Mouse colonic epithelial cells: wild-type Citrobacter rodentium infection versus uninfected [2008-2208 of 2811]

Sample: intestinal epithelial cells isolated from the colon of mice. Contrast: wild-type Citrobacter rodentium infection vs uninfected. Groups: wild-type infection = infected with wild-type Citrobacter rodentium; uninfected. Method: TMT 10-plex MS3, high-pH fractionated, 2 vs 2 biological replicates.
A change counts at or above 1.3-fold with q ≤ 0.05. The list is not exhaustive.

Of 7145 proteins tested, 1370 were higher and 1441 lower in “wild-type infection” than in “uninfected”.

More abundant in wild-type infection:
symbol	accession	protein_name	fold	same_direction_in
Abcf1	Q6P542	ATP-binding cassette sub-family F member 1	1.4×	2/2
Mcm4	P49717	DNA replication licensing factor MCM4	1.4×	2/2
Fam118b	Q8C569	Protein FAM118B	1.4×	2/2
Rnft1	Q9DCN7	E3 ubiquitin-protein ligase RNFT1	1.4×	2/2
Ppp1r14d	Q7TT52	Protein phosphatase 1 regulatory subunit 14D	1.4×	2/2
Nasp	Q99MD9	Nuclear autoantigenic sperm protein	1.4×	2/2
Dnajc2	E9Q9H2	DnaJ homolog subfamily C member 2	1.4×	2/2
Gm14399	A2ARW8	Predicted gene 14399	1.4×	2/2
Rack1	P68040	Small ribosomal subunit protein RACK1	1.4×	2/2
Pwp1	Q99LL5	Periodic tryptophan protein 1 homolog	1.4×	2/2
Uqcc2	Q9CQY6	Ubiquinol-cytochrome c reductase complex assembly factor 2	1.4×	2/2
Luc7l	Q9CYI4	Putative RNA-binding protein Luc7-like 1	1.4×	2/2
Smim24	Q0VG18	Small integral membrane protein 24	1.4×	2/2
Cers2	Q924Z4	Ceramide synthase 2	1.4×	2/2
Habp4	Q9JKS5	Intracellular hyaluronan-binding protein 4	1.4×	2/2
Morc2a	Q69ZX6	ATPase MORC2A	1.4×	2/2
Lamtor5	Q9D1L9	Ragulator complex protein LAMTOR5	1.4×	2/2
Bcas2	Q9D287	Pre-mRNA-splicing factor SPF27	1.4×	2/2
Rnf114	Q9ET26	E3 ubiquitin-protein ligase RNF114	1.4×	2/2
Pom121	Q8K3Z9	Nuclear envelope pore membrane protein POM 121	1.4×	2/2
Bet1	O35623	BET1 homolog	1.4×	2/2
Rpl18a	A0A1D5RLW5	60S ribosomal protein L18a	1.4×	2/2
Lamc2	G5E874	Laminin subunit gamma-2	1.4×	2/2
Uqcc1	Q9CWU6	Ubiquinol-cytochrome c reductase complex assembly factor 1	1.4×	2/2
Maco1	Q7TQE6	Macoilin	1.4×	2/2
Rpl36a	P83882	Large ribosomal subunit protein eL42	1.4×	2/2
Ern2	Q9Z2E3	Serine/threonine-protein kinase/endoribonuclease IRE2	1.4×	2/2
Smn1	P97801	Survival motor neuron protein	1.4×	2/2
Bag2	Q91YN9	BAG family molecular chaperone regulator 2	1.4×	2/2
Mst1r	Q62190	Macrophage-stimulating protein receptor	1.4×	2/2
Rpl7a	P12970	Large ribosomal subunit protein eL8	1.4×	2/2
Setdb1	D3YYC3	Histone-lysine N-methyltransferase SETDB1	1.4×	2/2
Znf148	Q61624	Zinc finger protein 148	1.4×	2/2
Dnah8	Q91XQ0	Dynein axonemal heavy chain 8	1.4×	2/2
Rpl6	P47911	Large ribosomal subunit protein eL6	1.4×	2/2
Snd1	Q78PY7	Staphylococcal nuclease domain-containing protein 1	1.4×	2/2
Rnf186	A2ALL3	E3 ubiquitin-protein ligase RNF186	1.4×	2/2
Timm13	P62075	Mitochondrial import inner membrane translocase subunit Tim13	1.4×	2/2
Pex16	Q91XC9	Peroxisomal membrane protein PEX16	1.4×	2/2
Brwd3	A2AHJ4	Bromodomain and WD repeat-containing protein 3	1.4×	2/2
Cltb	Q6IRU5	Clathrin light chain B	1.4×	2/2
Nectin1	Q9JKF6	Nectin-1	1.4×	2/2
Mapk13	Q9Z1B7	Mitogen-activated protein kinase 13	1.4×	2/2
Rpl35a	O55142	Large ribosomal subunit protein eL33	1.4×	2/2
Lnpk	Q7TQ95	Endoplasmic reticulum junction formation protein lunapark	1.4×	2/2
Ciz1	A2AN61	CDKN1A-interacting zinc finger protein 1	1.4×	2/2
Dhx16	Q05BH3	DEAH (Asp-Glu-Ala-His) box polypeptide 16	1.4×	2/2
Pfdn1	A0A494BAH5	Prefoldin subunit 1	1.4×	2/2
Nrip1	Q8CBD1	Nuclear receptor-interacting protein 1	1.4×	2/2
Kif15	Q6P9L6	Kinesin-like protein KIF15	1.4×	2/2
Gtf2f1	Q3THK3	General transcription factor IIF subunit 1	1.4×	2/2
Mbnl1	A0A0A6YWB0	Muscleblind-like protein 1	1.4×	2/2
Hook2	Q7TMK6	Protein Hook homolog 2	1.4×	2/2
Tnfrsf11a	O35305	Tumor necrosis factor receptor superfamily member 11A	1.4×	2/2
Ccnl2	Q9JJA7	Cyclin-L2	1.4×	2/2
Hip1r	Q9JKY5	Huntingtin-interacting protein 1-related protein	1.4×	2/2
Lgals3bp	Q07797	Galectin-3-binding protein	1.4×	2/2
Ube2h	P62257	Ubiquitin-conjugating enzyme E2 H	1.4×	2/2
Jakmip1	Q8BVL9	Janus kinase and microtubule-interacting protein 1	1.4×	2/2
Gorab	Q8BRM2	RAB6-interacting golgin	1.4×	2/2
Otud6b	Q8K2H2	Deubiquitinase OTUD6B	1.4×	2/2
Gtf2e2	Q9D902	General transcription factor IIE subunit 2	1.4×	2/2
Q5XFZ0	Q5XFZ0	UPF0711 protein C18orf21 homolog	1.4×	2/2
Rpl17	Q9CPR4	Large ribosomal subunit protein uL22	1.4×	2/2
Cdcp1	Q5U462	CUB domain-containing protein 1	1.4×	2/2
Zdhhc3	A0A571BEV7	Palmitoyltransferase	1.4×	2/2
Sipa1l1	Q8C0T5	Signal-induced proliferation-associated 1-like protein 1	1.4×	2/2
Smarcad1	Q04692	SWI/SNF-related matrix-associated actin-dependent regulator of chromatin subfamily A containing DEAD/H box 1	1.4×	2/2
Rpl8	P62918	Large ribosomal subunit protein uL2	1.4×	2/2
Sf3b4	Q8QZY9	Splicing factor 3B subunit 4	1.4×	2/2
Kdf1	A8Y5H9	Keratinocyte differentiation factor 1	1.4×	2/2
Herpud1	Q9JJK5	Homocysteine-responsive endoplasmic reticulum-resident ubiquitin-like domain member 1 protein	1.4×	2/2
Taf11	Q99JX1	Transcription initiation factor TFIID subunit 11	1.4×	2/2
Lin52	Q8CD94	Protein lin-52 homolog	1.4×	2/2
Sel1l	Q9Z2G6	Protein sel-1 homolog 1	1.4×	2/2
Grk6	A0A286YDZ5	G protein-coupled receptor kinase	1.4×	2/2
Rpl18	A0A1B0GQU8	60S ribosomal protein L18	1.4×	2/2
Mydgf	Q9CPT4	Myeloid-derived growth factor	1.4×	2/2
Wdr76	A6PWY4	WD repeat-containing protein 76	1.4×	2/2
Gins4	Q99LZ3	DNA replication complex GINS protein SLD5	1.4×	2/2
Mcm7	Q61881	DNA replication licensing factor MCM7	1.4×	2/2
Srprb	P47758	Signal recognition particle receptor subunit beta	1.4×	2/2
Larp4b	Q6A0A2	La-related protein 4B	1.4×	2/2
Coa6	Q8BGD8	Cytochrome c oxidase assembly factor 6 homolog	1.4×	2/2
Snrpb2	Q9CQI7	U2 small nuclear ribonucleoprotein B''	1.4×	2/2
Hnf4g	Q9WUU6	Hepatocyte nuclear factor 4-gamma	1.4×	2/2
Rps6	P62754	Small ribosomal subunit protein eS6	1.4×	2/2
Sel1l3	Q80TS8	Protein sel-1 homolog 3	1.4×	2/2
Creb3l1	Q9Z125	Cyclic AMP-responsive element-binding protein 3-like protein 1	1.4×	2/2
Gda	Q9R111	Guanine deaminase	1.4×	2/2
Mgat5	Q8R4G6	Alpha-1,6-mannosylglycoprotein 6-beta-N-acetylglucosaminyltransferase A	1.4×	2/2
Chchd1	Q9CQA6	Small ribosomal subunit protein mS37	1.4×	2/2
Sumo1	P63166	Small ubiquitin-related modifier 1	1.4×	2/2
Tjap1	Q9DCD5	Tight junction-associated protein 1	1.4×	2/2
Rps2	P25444	Small ribosomal subunit protein uS5	1.4×	2/2
Pisd	Q8BSF4	Phosphatidylserine decarboxylase proenzyme, mitochondrial	1.4×	2/2
Fyttd1	Q91Z49	UAP56-interacting factor	1.4×	2/2
Icam1	P13597	Intercellular adhesion molecule 1	1.4×	2/2
Mrpl32	Q9DCI9	Large ribosomal subunit protein bL32m	1.4×	2/2
Bod1	Q5SQY2	Biorientation of chromosomes in cell division protein 1	1.4×	2/2
Ddx41	Q91VN6	Probable ATP-dependent RNA helicase DDX41	1.4×	2/2

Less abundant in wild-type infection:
gene	protein_id	name	fold	same_direction_in
Spta1	P08032	Spectrin alpha chain, erythrocytic 1	1.4×	2/2
Actr1b	Q8R5C5	Beta-centractin	1.4×	2/2
Dpp4	P28843	Dipeptidyl peptidase 4	1.4×	2/2
Cpe	Q00493	Carboxypeptidase E	1.4×	2/2
Pgghg	Q8BP56	Protein-glucosylgalactosylhydroxylysine glucosidase	1.4×	2/2
Prpsap2	Q8R574	Phosphoribosyl pyrophosphate synthase-associated protein 2	1.4×	2/2
Rock1	P70335	Rho-associated protein kinase 1	1.4×	2/2
Hsd11b2	P51661	11-beta-hydroxysteroid dehydrogenase type 2	1.4×	2/2
Emilin1	Q99K41	EMILIN-1	1.4×	2/2
Itpa	Q9D892	Inosine triphosphate pyrophosphatase	1.4×	2/2
Camk2g	Q923T9	Calcium/calmodulin-dependent protein kinase type II subunit gamma	1.4×	2/2
Synpo	E9Q3E2	Synaptopodin	1.4×	2/2
Kras	P32883	GTPase KRas	1.4×	2/2
Snx2	Q9CWK8	Sorting nexin-2	1.4×	2/2
Snx12	Q3TGS7	Sorting nexin-12	1.4×	2/2
Cops4	O88544	COP9 signalosome complex subunit 4	1.4×	2/2
Atp1a1	Q8VDN2	Sodium/potassium-transporting ATPase subunit alpha-1	1.4×	2/2
Ndufa12	Q7TMF3	NADH dehydrogenase [ubiquinone] 1 alpha subcomplex subunit 12	1.4×	2/2
Pip4k2c	Q91XU3	Phosphatidylinositol 5-phosphate 4-kinase type-2 gamma	1.4×	2/2
Nae1	Q8VBW6	NEDD8-activating enzyme E1 regulatory subunit	1.4×	2/2
Rab4a	P56371	Ras-related protein Rab-4A	1.4×	2/2
Mapre1	Q61166	Microtubule-associated protein RP/EB family member 1	1.4×	2/2
Cbr4	Q91VT4	3-oxoacyl-[acyl-carrier-protein] reductase	1.4×	2/2
Lmnb2	A0A0R4J0Q5	Lamin-B2	1.4×	2/2
Gng4	P50153	Guanine nucleotide-binding protein G(I)/G(S)/G(O) subunit gamma-4	1.4×	2/2
Ces1c	P23953	Carboxylesterase 1C	1.4×	2/2
Cyp4f13	Q99N19	Cytochrome P450 CYP4F13	1.4×	2/2
Snf8	Q9CZ28	Vacuolar-sorting protein SNF8	1.4×	2/2
Pnp	Q543K9	Purine nucleoside phosphorylase	1.4×	2/2
Tpi1	P17751	Triosephosphate isomerase	1.4×	2/2
Impa1	Q924B0	Inositol-1-monophosphatase	1.4×	2/2
Abr	A0A571BG95	Active breakpoint cluster region-related protein	1.4×	2/2
Camk2b	P28652	Calcium/calmodulin-dependent protein kinase type II subunit beta	1.4×	2/2
Cyc1	Q9D0M3	Cytochrome c1, heme protein, mitochondrial	1.4×	2/2
Map2k7	Q8CE90	Dual specificity mitogen-activated protein kinase kinase 7	1.4×	2/2
Cox4i1	P19783	Cytochrome c oxidase subunit 4 isoform 1, mitochondrial	1.4×	2/2
Aldh1b1	Q9CZS1	Aldehyde dehydrogenase X, mitochondrial	1.4×	2/2
Pls1	Q3V0K9	Plastin-1	1.4×	2/2
Cdh11	P55288	Cadherin-11	1.4×	2/2
Casp6	O08738	Caspase-6	1.4×	2/2
Uba3	Q8C878	NEDD8-activating enzyme E1 catalytic subunit	1.4×	2/2
Ndufv1	D3YUM1	NADH dehydrogenase [ubiquinone] flavoprotein 1, mitochondrial	1.4×	2/2
Dgkq	Q6P5E8	Diacylglycerol kinase theta	1.4×	2/2
Sh3d21	Z4YK11	SH3 domain-containing protein 21	1.4×	2/2
Gcnt1	Q09324	Beta-1,3-galactosyl-O-glycosyl-glycoprotein beta-1,6-N-acetylglucosaminyltransferase	1.4×	2/2
Galc	P54818	Galactocerebrosidase	1.4×	2/2
Ntan1	D3YZ99	Protein N-terminal asparagine amidohydrolase	1.4×	2/2
Arhgap26	E9QAQ3	Rho GTPase-activating protein 26	1.4×	2/2
Thtpa	Q8JZL3	Thiamine-triphosphatase	1.4×	2/2
Ufd1	P70362	Ubiquitin recognition factor in ER-associated degradation protein 1	1.4×	2/2
Lgals4	Q8K419	Galectin-4	1.4×	2/2
Mtnd1	P03888	NADH-ubiquinone oxidoreductase chain 1	1.4×	2/2
Dapk3	O54784	Death-associated protein kinase 3	1.4×	2/2
Ndufs2	Q91WD5	NADH dehydrogenase [ubiquinone] iron-sulfur protein 2, mitochondrial	1.4×	2/2
Htra2	Q9JIY5	Serine protease HTRA2, mitochondrial	1.4×	2/2
Slc25a46	Q9CQS4	Mitochondrial outer membrane protein SLC25A46	1.4×	2/2
Msln	A0A494B9A6	Mesothelin	1.4×	2/2
Ppt1	O88531	Palmitoyl-protein thioesterase 1	1.4×	2/2
Cand1	Q6ZQ38	Cullin-associated NEDD8-dissociated protein 1	1.4×	2/2
Fetub	Q6YJU1	Fetuin-B	1.4×	2/2
Gm56451	A0A338P6I9	Predicted gene, 56451	1.4×	2/2
Khnyn	Q80U38	Protein KHNYN	1.4×	2/2
Mtch1	Q791T5	Mitochondrial carrier homolog 1	1.4×	2/2
Prkar2a	Q8K1M3	Protein kinase, cAMP dependent regulatory, type II alpha	1.4×	2/2
Vps28	Q9D1C8	Vacuolar protein sorting-associated protein 28 homolog	1.4×	2/2
Csnk2a1	Q60737	Casein kinase II subunit alpha	1.4×	2/2
Idh2	P54071	Isocitrate dehydrogenase [NADP], mitochondrial	1.4×	2/2
Copz2	Q9JHH9	Coatomer subunit zeta-2	1.4×	2/2
Rgl3	Q3UYI5	Ral guanine nucleotide dissociation stimulator-like 3	1.4×	2/2
Vps26b	Q8C0E2	Vacuolar protein sorting-associated protein 26B	1.4×	2/2
Nfkb2	Q9WTK5	Nuclear factor NF-kappa-B p100 subunit	1.4×	2/2
Acat2	Q8CAY6	Acetyl-CoA acetyltransferase, cytosolic	1.4×	2/2
Tsc22d1	D3Z0V7	TSC22 domain family protein 1	1.4×	2/2
Pdp1	A2AJQ0	[Pyruvate dehydrogenase [acetyl-transferring]]-phosphatase 1, mitochondrial	1.4×	2/2
Rap1gds1	E9Q912	Rap1 GTPase-GDP dissociation stimulator 1	1.4×	2/2
Slc25a12	Q8BH59	Electrogenic aspartate/glutamate antiporter SLC25A12, mitochondrial	1.4×	2/2
Pgm3	Q9CYR6	Phosphoacetylglucosamine mutase	1.4×	2/2
Pcif1	P59114	mRNA (2'-O-methyladenosine-N(6)-)-methyltransferase	1.4×	2/2
Ptn	P63089	Pleiotrophin	1.4×	2/2
Ola1	Q9CZ30	Obg-like ATPase 1	1.4×	2/2
Cdhr2	E9Q7P9	Cadherin-related family member 2	1.4×	2/2
Meak7	Q8K0P3	MTOR-associated protein MEAK7	1.4×	2/2
Ppm1h	Q3UYC0	Protein phosphatase 1H	1.4×	2/2
Ilkap	Q8R0F6	Integrin-linked kinase-associated serine/threonine phosphatase 2C	1.4×	2/2
Rufy3	A0A0G2JFT8	Protein RUFY3	1.4×	2/2
Ptgr3	Q8BGC4	Prostaglandin reductase-3	1.4×	2/2
Flnb	Q80X90	Filamin-B	1.4×	2/2
Atp6v1c1	Q9Z1G3	V-type proton ATPase subunit C 1	1.4×	2/2
Rab3ip	A0A1W2P7K6	Rab-3A-interacting protein	1.4×	2/2
Nbeal1	E9PYP2	Neurobeachin-like 1	1.4×	2/2
Ephx1	E9PWK1	Epoxide hydrolase	1.4×	2/2
Mmut	P16332	Methylmalonyl-CoA mutase, mitochondrial	1.4×	2/2
Xpo7	A0A2I3BQV5	Exportin-7	1.4×	2/2
Isoc1	Q91V64	Isochorismatase domain-containing protein 1	1.4×	2/2
Trim16	Q5SVT1	Tripartite motif-containing protein 16	1.4×	2/2
Thumpd3	P97770	tRNA (guanine(6)-N(2))-methyltransferase THUMP3	1.4×	2/2
Tom1l1	Q923U0	TOM1-like protein 1	1.4×	2/2
Spag9	Q58A65	C-Jun-amino-terminal kinase-interacting protein 4	1.4×	2/2
Man2b2	O54782	Epididymis-specific alpha-mannosidase	1.4×	2/2
Msi2	Q920Q6	RNA-binding protein Musashi homolog 2	1.4×	2/2